# Wars Tryptophanyl-tRNA synthetase, cytoplasmic in Mus musculus

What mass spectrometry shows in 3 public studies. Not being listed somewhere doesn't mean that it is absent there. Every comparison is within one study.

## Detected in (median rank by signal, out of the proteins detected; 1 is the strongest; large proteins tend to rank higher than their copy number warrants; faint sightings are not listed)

• thalamus [rank 650 of 8800 (1 study)]
• ML-1 cells [rank 870 of 7000 (1 study)]

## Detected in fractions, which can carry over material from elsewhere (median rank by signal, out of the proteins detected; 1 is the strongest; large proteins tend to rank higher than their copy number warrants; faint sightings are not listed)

• MH-S cells, extracellular vesicles [rank 610 of 4300 (1 study)]